== HNF4G – Hepatocyte nuclear factor 4-gamma, Homo sapiens ==

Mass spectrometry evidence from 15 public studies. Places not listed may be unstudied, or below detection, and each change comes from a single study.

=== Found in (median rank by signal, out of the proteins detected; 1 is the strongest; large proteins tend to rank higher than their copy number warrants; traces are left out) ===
- jejunal enterocytes | #2400 of 6200 (1 study)
- intestinal organoid monolayers (Homo sapiens with microbial community) | #2800 of 6300 (1 study)
- jejunal mucosa | #3000 of 6400 (1 study)
- KM12 cells | #3600 of 6700 (1 study)
- SW1463 cells | #4200 of 8600 (1 study)
- patient-derived tumoroids | #3800 of 6600 (1 study)
- colorectal cancer organoids | #3900 of 6200 (1 study)
- HepG2 cells | #5100 of 8200 (1 study)
- SEM cells | #5300 of 8100 (1 study)
- LS180 cells | #7400 of 11000 (1 study)

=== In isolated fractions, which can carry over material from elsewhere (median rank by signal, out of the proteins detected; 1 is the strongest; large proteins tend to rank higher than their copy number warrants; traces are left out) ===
- SUIT-2 cells, culture medium | #66 of 1900 (1 study)
- HPDE cells, culture medium | #170 of 2000 (1 study)

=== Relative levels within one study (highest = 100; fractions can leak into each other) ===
- HCC1569 cells 100, BT-549 cells 54, HCC1187 cells 54, SK-BR-3 cells 50, down to MCF7 cells 45
- SEM cells 100, MOLT-14 cells 63, COG-LL-356h cells 60, CCRF-SB cells 55, down to PEER cells 7

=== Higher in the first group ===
- apical-out suspension culture vs Matrigel culture, both in differentiation medium for 6 days — human jejunal enteroids derived from adult stem cells — 3.4× (n=4)
- IFN-γ (24 h) vs no IFN-γ, both with negative control siRNA — human NCI-H1944 lung adenocarcinoma cells — 1.3× (n=3)
- IFN-γ (48 h) vs no IFN-γ, both with negative control siRNA — human NCI-H1944 lung adenocarcinoma cells — 1.3× (n=3)
- IFN-γ (24 h) vs no IFN-γ, both with PTP4A1 siRNA — human NCI-H1944 lung adenocarcinoma cells — 1.4× (n=3)
- IFN-γ (48 h) vs no IFN-γ, both with PTP4A1 siRNA — human NCI-H1944 lung adenocarcinoma cells — 1.3× (n=3)
- signet ring carcinoma cells vs non-cancerous epithelial cells — laser-microdissected cells from formalin-fixed prostate tissue of a patient with signet ring cell carcinoma — quantified only in signet ring cells (n=3)

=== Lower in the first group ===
- CTCF degradation by IAA (12 h) vs untreated — human SEM B-cell acute lymphoblastic leukemia cells carrying an auxin-inducible degron on CTCF — 1.5× (n=3)
- CTCF degradation by IAA (24 h) vs untreated — human SEM B-cell acute lymphoblastic leukemia cells carrying an auxin-inducible degron on CTCF — 1.9× (n=3)
- CTCF degradation by IAA (48 h) vs untreated — human SEM B-cell acute lymphoblastic leukemia cells carrying an auxin-inducible degron on CTCF — 2.4× (n=3)

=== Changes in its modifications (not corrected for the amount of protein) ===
- S99 phosphorylation (Q14541): 10% serum (10 min) vs untreated — human DLD-1 cells — 14× higher (n=4)